**Dmel\CG7255 (Uncharacterized protein, isoform F), Drosophila melanogaster**

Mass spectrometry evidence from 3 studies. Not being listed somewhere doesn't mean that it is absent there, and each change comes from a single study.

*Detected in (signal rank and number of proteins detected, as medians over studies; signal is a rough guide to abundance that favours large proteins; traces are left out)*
• flight muscle [rank 1300 of 2200 (1 study)]
• prepupa [rank 3300 of 6900 (1 study)]

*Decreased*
• fat body of third instar Drosophila melanogaster larvae | POLγ exonuclease-deficient mtDNA mutator vs tamas wild-type control | 1.7-fold (n=4)